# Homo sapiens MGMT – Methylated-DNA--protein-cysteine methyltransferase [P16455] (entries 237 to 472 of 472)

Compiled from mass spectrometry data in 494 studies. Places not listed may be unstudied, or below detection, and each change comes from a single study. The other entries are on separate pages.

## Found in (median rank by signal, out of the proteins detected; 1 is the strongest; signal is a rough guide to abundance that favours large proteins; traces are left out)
• 451Lu cells  #2700 of 4000 (1 study)
• BJ-5ta cells  #3400 of 6400 (1 study)
• RPTEC/TERT1 cells  #2700 of 4000 (1 study)
• AML cells  #3200 of 5400 (2 studies, 2400 to 3900)
• naive pluripotent stem cells  #2800 of 4300 (1 study)
• dermal fibroblasts  #3300 of 5700 (3 studies, 1700 to 4700)
• subcutaneous adipose tissue  #3000 of 4800 (2 studies, 2600 to 3400)
• cultured cancer cells  #4000 of 8300 (1 study)
• N/TERT keratinocytes  #3000 of 4700 (1 study)
• peripheral blood leukemia cells  #3300 of 5700 (2 studies, 2700 to 3900)
• fibroblasts (Homo sapiens with human cytomegalovirus)  #3500 of 6600 (1 study)
• skin  #2900 of 4500 (2 studies, 2400 to 3500)
• K029A cells  #3500 of 6600 (1 study)
• lung tumor  #3400 of 5900 (2 studies, 3000 to 3700)
• HFF-1 cells  #3500 of 6500 (2 studies, 2700 to 4300)
• OVCAR-3 cells  #4100 of 8700 (2 studies, 3200 to 4900)
• iPSC-derived midbrain dopaminergic neurons  #3600 of 6800 (2 studies, 2900 to 4300)
• HAP1 cells  #3700 of 7000 (8 studies, middle half 3500 to 3900)
• T47D cells  #3400 of 5900 (3 studies, 1300 to 4300)
• peripheral blood leukocytes  #2800 of 4100 (1 study)
• pancreatic islets  #3700 of 6900 (1 study)
• A549 cells (Homo sapiens with Severe acute respiratory syndrome coronavirus 2)  #3400 of 6000 (2 studies, 2600 to 4300)
• HFFF-TERT fibroblasts (Homo sapiens with Human betaherpesvirus 5)  #3700 of 7000 (2 studies, 3200 to 4200)
• glioblastoma cells  #3700 of 6900 (2 studies, 2400 to 4900)
• T24 cells  #3900 of 7700 (2 studies, 3800 to 4000)
• pancreatic duct-like organoids  #2900 of 4200 (1 study)
• SH-SY5Y cells  #3900 of 7500 (9 studies, middle half 3600 to 4500)
• PC-3 cells  #3800 of 7500 (5 studies, 2700 to 4300)
• induced pluripotent stem cells  #4000 of 7900 (10 studies, middle half 3400 to 5100)
• bronchoalveolar lavage fluid  #3000 of 4600 (1 study)
• double-positive cells  #3400 of 5800 (1 study)
• neurons  #3400 of 5800 (1 study)
• HepG2 cells  #4000 of 7800 (11 studies, middle half 3000 to 4300)
• left atrium  #3300 of 5300 (1 study)
• KMS-34 cells  #3100 of 4700 (1 study)
• SW1990 cells  #3800 of 7000 (1 study)
• U2OS cells  #4100 of 8000 (4 studies, 3400 to 5200)
• A1847 cells  #3000 of 4400 (1 study)
• iPS cells  #3800 of 7100 (2 studies, 2600 to 5100)
• liver metastasis  #3800 of 7000 (1 study)
• SK-MEL-28 cells  #4800 of 11000 (1 study)
• OV81.2 cells  #3900 of 7200 (1 study)
• iPSC-derived myoblasts  #3500 of 5700 (1 study)
• MM6 cells  #3600 of 5900 (1 study)
• AC16 cells (Homo sapiens with Severe acute respiratory syndrome coronavirus 2)  #3100 of 4400 (1 study)
• iPSC-derived cardiac cells  #3800 of 6800 (1 study)
• testis  #3500 of 5700 (1 study)
• Flp-In 293 cells  #4100 of 7700 (1 study)
• BT-549 cells  #4000 of 7200 (2 studies, 3700 to 4300)
• breast tumor  #3300 of 4900 (3 studies, 2600 to 4300)
• iPSC-derived retinal pigment epithelium  #4100 of 7600 (1 study)
• Ewing sarcoma xenograft tumors (Homo sapiens with Mus musculus)  #3500 of 5600 (1 study)
• T-REx-293 cells  #4000 of 7100 (2 studies, 3600 to 4400)
• Hep3B2.1-7 cells  #3800 of 6600 (1 study)
• A2780 cells  #3700 of 6100 (2 studies, 3400 to 4100)
• MEL202 R625G-DEG cells  #4200 of 7900 (1 study)
• HCT116 cells  #4400 of 8300 (7 studies, 3800 to 5600)
• osteosarcoma cells  #4100 of 7100 (1 study)
• renal proximal tubular epithelial cells  #4200 of 7500 (1 study)
• cultured adipocytes  #3700 of 6000 (1 study)
• U937 cells  #3900 of 6400 (1 study)
• foreskin fibroblasts  #4100 of 7200 (1 study)
• mammary xenograft tumor (Homo sapiens with Mus musculus)  #4400 of 8100 (1 study)
• renal proximal tubular epithelial cells (Homo sapiens with BK polyomavirus)  #4200 of 7500 (1 study)
• skin tumor  #3900 of 6500 (1 study)
• A549 cells  #4300 of 7900 (6 studies, 4000 to 5800)
• Huh7 cells (Homo sapiens with SARS coronavirus)  #3900 of 6500 (1 study)
• AGS cells  #3900 of 6400 (2 studies, 3600 to 4300)
• Merkel cell carcinoma xenograft tumor (Homo sapiens with Mus musculus)  #5100 of 11000 (1 study)
• kidney tubular epithelial cells  #4700 of 9200 (1 study)
• A549 cells (Homo sapiens with Influenza B virus)  #3600 of 5300 (1 study)
• lung adenocarcinoma cells  #4100 of 7100 (2 studies, 3100 to 5200)
• endothelial colony forming cells  #4500 of 8300 (1 study)
• induced neurons  #4400 of 8000 (2 studies, 3900 to 4900)
• anterior lens capsule  #3700 of 5500 (1 study)
• blood outgrowth endothelial cells  #4500 of 8300 (1 study)
• SW480 cells  #4600 of 8500 (1 study)
• hESC-derived organoids  #4200 of 7200 (1 study)
• Calu-3 cells  #4300 of 7400 (1 study)
• Calu-3 cells (Homo sapiens with Severe acute respiratory syndrome coronavirus 2)  #4300 of 7400 (1 study)
• liver spheroids  #3900 of 5900 (1 study)
• TIG-3 cells  #4100 of 6700 (1 study)
• osteoblasts  #4200 of 7100 (1 study)
• monocyte-derived macrophages  #3800 of 5700 (3 studies, 2000 to 3900)
• Mono-Mac-6 cells  #3900 of 6000 (1 study)
• intestinal epithelial cell monolayers  #3800 of 5500 (1 study)
• LM3 cells  #3700 of 5300 (1 study)
• breast  #4400 of 7300 (1 study)
• HFFF-TERT fibroblasts (Homo sapiens with human cytomegalovirus)  #3900 of 5800 (1 study)
• peripheral blood AML blasts  #3800 of 5500 (1 study)
• white matter  #4300 of 6900 (1 study)
• bone marrow mesenchymal stem cells  #4300 of 7100 (1 study)
• prostate cancer cells  #4700 of 8400 (2 studies, 4600 to 4800)
• DKFZ-BT40 cells  #3900 of 5600 (1 study)
• colon goblet cells  #4300 of 6800 (1 study)
• bone marrow mesenchymal stromal cells  #4000 of 5800 (1 study)
• left ventricle  #4100 of 6100 (2 studies, 3200 to 5000)
• iPSC-derived macrophages  #5000 of 9100 (1 study)
• A-498 cells  #4500 of 7400 (1 study)
• HL-60 cells  #4000 of 5900 (1 study)
• A673 cells  #4200 of 6300 (1 study)
• adrenal gland  #4200 of 6300 (1 study)
• A375 cells  #4800 of 8100 (3 studies, 4800 to 5100)
• SW1463 cells  #5000 of 8600 (1 study)
• HMC3 cells  #4900 of 8100 (2 studies, 4600 to 5100)
• iPSC-derived microglia  #4400 of 6500 (1 study)
• embryoid bodies  #5300 of 9500 (1 study)
• SK-MEL-2 cells  #4900 of 8000 (1 study)
• cancer-associated fibroblasts  #4400 of 6400 (1 study)
• liver endothelial cells  #5000 of 8400 (1 study)
• kidney tubulointerstitium  #4500 of 6800 (1 study)
• iPSC-derived neurons  #4500 of 6600 (3 studies, 2600 to 4800)
• HFFF2 cells (Homo sapiens with Human betaherpesvirus 5)  #4600 of 6800 (1 study)
• patient-derived tumoroids  #4600 of 6600 (1 study)
• liver sinusoidal endothelial cells  #4700 of 6800 (1 study)
• iPSC-derived neuronal cells  #5100 of 7600 (1 study)
• LS1034 cells  #5300 of 7900 (1 study)
• MCF10A cells  #5200 of 7400 (3 studies, 4000 to 6000)
• BT-20 cells  #5500 of 8100 (1 study)
• NALM-6 cells  #5600 of 8100 (1 study)
• HUVEC  #5900 of 8900 (2 studies, 5400 to 6500)
• iPSC-derived dopaminergic neurons  #5900 of 8800 (1 study)

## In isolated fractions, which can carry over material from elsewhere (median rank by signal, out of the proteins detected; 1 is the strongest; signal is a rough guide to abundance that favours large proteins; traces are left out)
• HL-60 cells, nucleus  #380 of 1900 (1 study)

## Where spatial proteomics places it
• cytosol (UniProt gives nucleus)  NCI-H2009 cells, SGBS adipocytes, SGBS preadipocytes
• nucleus/chromatin  U2OS cells

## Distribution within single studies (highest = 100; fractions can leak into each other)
• kidney cancer cell lines 100, haematopoietic and lymphoid cancer cell lines 97, breast cancer cell lines 69, autonomic ganglia cancer cell lines 67, down to central nervous system cancer cell lines 10
• HCC1937 cells 100, MCF7 cells 70, HCC1569 cells 63, LCC2 cells 62, down to SK-BR-3 cells 18
• MCF7 cells 100, HCC1143 cells 59, T47D cells 54, SUM149PT cells 51, down to BT-20 cells 30
• HCC1937 cells 100, HCC1599 cells 38, HCC2157 cells 23, MDA-MB-468 cells 20, down to MDA-MB-231 cells 11
• Kasumi-1 cells 100, RS4;11 cells 95, SKM-1 cells 83, NB4 cells 40, down to HEL92.1.7 cells 4
• G-361 cells 100, SK-MEL-1 cells 80, A375 cells 50, RPMI-7951 cells 15, down to SH-4 cells 3
• TMD5 cells 100, MHH-CALL-4 cells 87, COG-LL-355h cells 75, Kasumi-10 cells 73, down to TANOUE cells 13
• COR-L24 cells 100, KYSE-270 cells 82, SU.86.86 cells 1
• HuH-6 cells 100, HuH-1 cells 96, SNU-182 cells 34, PH5CH hepatocytes 31, down to SNU-387 cells 4
• MCF7 cells 100, Jurkat cells 56, A431 cells 16, SK-MEL-2 cells 9, down to SK-MEL-147 cells 5
• Panc 10.05 cells 100, PANC-1 cells 92, MIA PaCa-2 cells 74, HPAC cells 64, down to SW1990 cells 37
• MCF7 cells 100, Jurkat cells 69, LNCaP cells 61, RKO cells 30, down to HEK293 cells 1
• Huh-6 cells 100, HuH-1 cells 96, SNU-182 cells 34, PH5CH cells 30, down to SNU-387 cells 4
• OVSAHO cells 100, NIH:OVCAR-3 cells 96, KURAMOCHI cells 81, SK-OV-3 cells 50, down to IGROV1 cells 10
• MOLM-16 cells 100

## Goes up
• adipocytes differentiated in culture from stromal vascular fraction cells of human subcutaneous adipose tissue | rosiglitazone vs solvent control | 1.6-fold (n=7)
• human HCC827 lung adenocarcinoma cells | gefitinib-resistant HCC827/GR vs parental HCC827 | 1.8-fold (n=3)
• left ventricular myocardium of adult women | non-peripartum cardiomyopathy vs healthy donors | 1.9-fold (n=4)
• human HEK293 cells | MRPS27 knockout vs wild type | 2.3-fold (n=4)
• human HEK293 Flp-In T-REx cells | ATP5MG-tFT expression vs no fusion protein | 1.8-fold (n=4)
• human HEK293 Flp-In T-REx cells | ATP5MG-tFT vs ILE-Deg-tFT expression | 1.7-fold (n=4)
• human HEK293 cells | AOX expression in COX6B1 knockout vs COX6B1 knockout | 2.1-fold (n=3)
• human HT-1080 fibrosarcoma cells | elesclomol with CuCl2 vs vehicle (DMSO) | 1.3-fold (n=3)
• induced hepatocytes differentiated from human iPSCs in culture vs human induced pluripotent stem cells | induced hepatocytes vs iPSCs, both control | 2.1-fold (n=5)
• H9 human embryonic stem cells differentiating into induced neurons by NGN2 induction | day 8 vs day 0 of neuronal differentiation | 1.6-fold (n=2)
• H9 human embryonic stem cells differentiating into induced neurons by NGN2 induction | day 10 vs day 0 of neuronal differentiation | 2.1-fold (n=2)
• human induced pluripotent stem cells 201B7 vs human dermal fibroblasts HDF1388 in culture | iPSC 201B7 vs parental dermal fibroblasts | 1.5-fold (n=3)
• human NGN3-inducible iPSC-derived neurons (NGN3m line) differentiated in culture | day 3 vs day 0 of doxycycline-induced NGN3 differentiation | 1.7-fold (n=3)
• human MCF7 breast cancer cells | long-term estrogen deprivation vs parental regular medium | 1.5-fold (n=3)
• human NB1 neuroblastoma cells | ALKAL2 with lorlatinib vs ALKAL2 alone, 24 h | 1.4-fold (n=2)
• human ReNcell neural stem cells differentiated into neurons | day 3 vs day 0 of neuronal induction, 2D culture | 1.8-fold (n=2)
• human ReNcell neural stem cells differentiated into neurons | day 8 vs day 0 of neuronal induction, 2D culture | 1.7-fold (n=2)
• human ReNcell neural stem cells differentiated into neurons | day 18 vs day 0 of neuronal induction, 2D culture | 2.3-fold (n=2)
• in vitro differentiated human SGBS adipocytes | 10 µM TBBPS vs DMSO (8 days) | 1.7-fold (n=4)
• in vitro differentiated human SGBS adipocytes | 10 µM TCBPS vs DMSO (8 days) | 1.6-fold (n=4)
• human SH-SY5Y neuroblastoma cells | retinoic acid then retinoic acid plus TPA in 10% FBS for 6 days vs undifferentiated | 1.7-fold (n=3)
• human SH-SY5Y neuroblastoma cells | retinoic acid then retinoic acid plus TPA in 3% FBS for 6 days vs undifferentiated | 1.9-fold (n=3)

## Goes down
• human 22Rv1 prostate cancer cells vs human RWPE-1 benign prostate epithelial cells | 22Rv1 prostate cancer cells vs benign RWPE-1 cells, both in MEM | 9-fold (n=3)
• human A1847 ovarian cancer cells | dBET6-resistant vs parental | 1.8-fold (n=4)
• human A1847 ovarian cancer cells | thalidomide-degrader-resistant vs parental | 1.7-fold (n=4)
• primary B cells isolated from human peripheral blood and cultured | EBV infection (2 days) vs uninfected | 1.7-fold (n=3)
• primary B cells isolated from human peripheral blood and cultured | EBV infection (4 days) vs uninfected | 2.3-fold (n=3)
• primary B cells isolated from human peripheral blood and cultured | EBV infection (7 days) vs uninfected | 2.2-fold (n=3)
• primary B cells isolated from human peripheral blood and cultured | EBV infection (14 days) vs uninfected | 2.3-fold (n=3)
• primary B cells isolated from human peripheral blood and cultured | EBV infection (28 days) vs uninfected | 2.3-fold (n=3)
• primary normal human bronchial epithelial cells (NHBE) grown in culture | DZNep vs vehicle, mock-infected | 1.7-fold (n=6)
• human CHLA-25 Ewing sarcoma cells with doxycycline-inducible EWSR1-ERG shRNA | doxycycline-induced EWSR1-ERG knockdown vs untreated | 1.6-fold (n=3)
• primary chronic lymphocytic leukemia B cells from peripheral blood of patients, cultured ex vivo | 96 h after BCR stimulation vs before stimulation | 1.7-fold (n=6)
• 10-week cortical organoids differentiated from human induced pluripotent stem cells vs human induced pluripotent stem cells (UCLiOO017-A-1 line) | cortical organoids (IDMA medium) vs undifferentiated iPSCs | quantified only in iPSC (n=3)
• embryoid bodies differentiated from human hi12 iPSCs vs human hi12 induced pluripotent stem cells | embryoid bodies vs iPSCs | 1.3-fold (n=3)
• human HCT116 colorectal cancer cells | BRG1 knockout after 8 months vs early time point | 1.4-fold (n=2)
• human HEK293 cells grown on glucose medium | Orf9b expression vs mock, in TOM70 knockdown cells | quantified only in TOM70 KD mock (n=4)
• human HEK293 cells | COX6B1 knockout vs wild type | 4-fold (n=3)
• human HEK293 cells | ATP5F1B knockout vs wild type | 1.5-fold (n=3)
• immature hepatocytes (day 16 of differentiation) derived from human embryonic stem cells | HNF4A DNA-binding domain deletion vs wild type, at day 16 | 2.5-fold (n=4)
• 3D spheroids of primary human hepatocytes | serum-free substitute vs fetal bovine serum at seeding, 1 week culture | 1.6-fold (n=4)
• human HMC3 microglia cells | PLD3 knockout vs wild type | 1.6-fold (n=3)
• NP-40-soluble fraction of human IMR90 lung fibroblasts | replicative senescent vs proliferative | 1.7-fold (n=4)
• human IMR90 lung fibroblasts | replicative senescence vs proliferative | 1.6-fold (n=4)
• human hiPSC-derived Ngn2-induced neurons vs human hiPSCs | Ngn2-induced neurons (18 days) vs hiPSCs | 3.3-fold (n=2)
• H9 human embryonic stem cells differentiating into induced neurons by NGN2 induction | day 1 vs day 0 of neuronal differentiation | 1.7-fold (n=2)
• H9 human embryonic stem cells differentiating into induced neurons by NGN2 induction | day 2 vs day 0 of neuronal differentiation | 1.5-fold (n=2)
• H9 human embryonic stem cells differentiating into induced neurons by NGN2 induction | day 4 vs day 0 of neuronal differentiation | 1.3-fold (n=2)
• H9 human embryonic stem cells differentiating into induced neurons by NGN2 induction | day 6 vs day 0 of neuronal differentiation | 1.5-fold (n=2)
• H9 human embryonic stem cells differentiating into induced neurons by NGN2 induction | day 12 vs day 0 of neuronal differentiation | 1.5-fold (n=2)
• human iPSC-derived cardiomyocytes | day 60 vs day 5 of maturation, cTnC D65A mutant | 13-fold (n=3)
• human KOLF2.1J iPSCs differentiated into neurons in culture | day 7 of neuronal differentiation vs undifferentiated iPSCs | 1.8-fold (n=5)
• human KOLF2.1J iPSCs differentiated into neurons in culture | day 10 of neuronal differentiation vs undifferentiated iPSCs | 1.6-fold (n=5)
• human KOLF2.1J iPSCs differentiated into neurons in culture | day 28 of neuronal differentiation vs undifferentiated iPSCs | 2.3-fold (n=5)
• human NGN3-inducible iPSC-derived neurons (NGN3m line) differentiated in culture | day 5 vs day 3 of doxycycline-induced NGN3 differentiation | 1.7-fold (n=3)
• human Ff-I01 iPSCs differentiated into hepatocyte-like cells in 2D culture | day 7 of differentiation vs day 0 iPSCs | 2.2-fold (n=3)
• human Ff-I01 iPSCs differentiated into hepatocyte-like cells in 2D culture | day 9 of differentiation vs day 0 iPSCs | 2.2-fold (n=3)
• human Ff-I01 iPSCs differentiated into hepatocyte-like cells in 2D culture | day 11 of differentiation vs day 0 iPSCs | 1.8-fold (n=3)
• human Ff-I01 iPSCs differentiated into hepatocyte-like cells in 2D culture | day 17 of differentiation vs day 0 iPSCs | 1.5-fold (n=2)
• human jejunal enteroids derived from adult stem cells | basal-out suspension culture vs Matrigel culture, both in differentiation medium for 6 days | 1.8-fold (n=4)
• human jejunal enteroids derived from adult stem cells | apical-out suspension culture vs Matrigel culture, both in differentiation medium for 6 days | 1.7-fold (n=4)
• human K029A melanoma cells | chronic BRAF-inhibitor resistant vs parental, both DMSO-treated | 1.5-fold (n=3)
• immortalized human KM155C25 skeletal muscle satellite cells | differentiation day 4 (96 h) vs proliferating myoblasts (day -1) | 1.3-fold (n=3)
• liver tissue from patients with hepatocellular carcinoma | hepatocellular carcinoma tumor vs adjacent non-tumor tissue | 2.2-fold (n=124)
• human LNCaP prostate cancer cells vs human RWPE-1 benign prostate epithelial cells | LNCaP prostate cancer cells vs benign RWPE-1 cells, both in MEM | 2.7-fold (n=3)
• human LNCaP cells | compound T (48 h) vs DMSO | 1.7-fold (n=3)
• human MIA PaCa-2 pancreatic cancer cells | JPH203 vs untreated | 1.3-fold (n=3)
• pancreatic cells differentiated in vitro from human embryonic stem cell line HUES8 | day 59 duct-like organoids vs day 13 pancreatic progenitors | 1.4-fold (n=3)
• human PaTu-8902 pancreatic cancer cells | 500 nM brequinar (7 days) vs DMSO | 2.1-fold (n=3)
• human PaTu-8902 pancreatic cancer cells | 5 uM brequinar (7 days) vs DMSO | 1.8-fold (n=3)
• human PC3 prostate cancer cells vs human RWPE-1 benign prostate epithelial cells | PC3 prostate cancer cells vs benign RWPE-1 cells, both in MEM | 4.4-fold (n=3)
• laser-microdissected cells from formalin-fixed prostate tissue of a patient with signet ring cell carcinoma | signet ring carcinoma cells vs non-cancerous epithelial cells | 3.1-fold (n=3)
• in vitro differentiated human SGBS adipocytes | 10 µM TBBPA vs DMSO (8 days) | 1.7-fold (n=4)
• human SH-SY5Y neuroblastoma cells | differentiation for 10 days vs undifferentiated, wild type | 1.5-fold (n=3)
• human SW1222 colorectal cancer cells | hypoxia vs normoxia, both at pH 6.4 | 2.5-fold (n=3)
• human SW1222 colorectal cancer cells | acidic pH 6.4 vs pH 7.4, both in hypoxia | 2.7-fold (n=3)
• human SW620 colorectal adenocarcinoma cells vs human SW480 colorectal adenocarcinoma cells | SW620 vs SW480 cells | 3.4-fold (n=3)
• PMA-differentiated human THP-1 macrophages vs human THP-1 cells | PMA-differentiated M0 macrophages vs undifferentiated THP-1 monocytes | 1.8-fold (n=3)
• human VL-17A cells (HepG2 derivative overexpressing alcohol dehydrogenase and CYP2E1) | 100 mM ethanol for 48 h vs untreated | 1.7-fold (n=5)

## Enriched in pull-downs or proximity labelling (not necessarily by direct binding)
• RNA pull-downs from nuclear extract of human cultured cells | modified AMANZI A RNA pull-down vs sense control RNA pull-down | quantified only in AMANZI A modified (n=3)
• RNA pull-downs from nuclear extract of human cultured cells | unmodified AMANZI A RNA pull-down vs sense control RNA pull-down | quantified only in AMANZI A unmodified (n=3)
• GFP-Trap pull-downs from nuclear-enriched extracts of human HEK293 Flp-In T-REx cells | eGFP-FAN1 pull-down vs parental cells without GFP-FAN1 | quantified only in eGFP-FAN1 bait (n=4)
• anti-HA pull-downs from human HT29 colorectal cancer cells with doxycycline-induced transgene | POU5F1B-HA pull-down vs GFP control | 2.1-fold (n=3)
• KMT2A-rearranged B-cell precursor acute lymphoblastic leukemia patient-derived xenograft cells isolated from spleens of NSG mice | surface biotinylation pull-down vs non-biotinylated control | quantified only in Biotinylated (n=11)

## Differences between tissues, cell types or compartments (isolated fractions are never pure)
• Homo sapiens CD4+ T cells | nucleus vs cytosol, resting cells | 2-fold lower (n=3)
• Homo sapiens | hepatic stellate cells vs hepatocytes | 10-fold lower (n=3)
• Homo sapiens | HLE cells vs PH5CH hepatocytes | 1.7-fold lower (n=3)
• Homo sapiens | HUVECs vs iPSCs | quantified only in iPSC (n=3)
• extracellular vesicles from conditioned medium of human Jurkat cells | 100,000 g pellet vs 10,000 g pellet | 1.6-fold lower (n=3)
• Homo sapiens | KURAMOCHI vs CAOV3 cells | 3.2-fold higher (n=6)
• Homo sapiens | liver sinusoidal endothelial cells vs hepatocytes | 10-fold lower (n=3)
• Homo sapiens | hSYN1::dTomato+ neurons vs SOX2::EGFP+ progenitors at day 40 | 1.4-fold lower (n=3)
• Homo sapiens | hSYN1::dTomato+ neurons vs SOX2::EGFP+ progenitors at day 60 | 1.5-fold lower (n=3)
• Homo sapiens | hSYN1::dTomato+ neurons vs SOX2::EGFP+ progenitors at day 90 | 1.5-fold lower (n=3)

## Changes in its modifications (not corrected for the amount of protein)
• S201 phosphorylation (P16455): human NCI-H358 lung cancer cells | MRTX1257 (72 h) vs DMSO | 1.5-fold higher (n=4)
• S201 phosphorylation (P16455): human Jurkat T cells | activation for 6 h vs unstimulated | 1.7-fold higher (n=3)